**Pseudomonas aeruginosa PA2988 (Lipoprotein-releasing ABC transporter permease subunit)**

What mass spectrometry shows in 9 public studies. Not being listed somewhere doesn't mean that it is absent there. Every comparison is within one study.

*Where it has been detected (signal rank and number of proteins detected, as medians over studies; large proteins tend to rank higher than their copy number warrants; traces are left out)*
cultured cells (Pseudomonas aeruginosa with Pseudomonas phage WCHPA-P1) [#850 of 3400 (1 study)]
cultured cells (Pseudomonas aeruginosa with Pseudomonas phage phiKZ) [#1200 of 3000 (2 studies, 1000 to 1400)]
cultured cells [#1700 of 3300 (7 studies, 970 to 2100)]

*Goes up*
carbenicillin (4 h) vs untreated 4 h control [Pseudomonas aeruginosa clinical isolate LESB58 grown in cation-adjusted Mueller-Hinton broth]: 3.3× (n=4)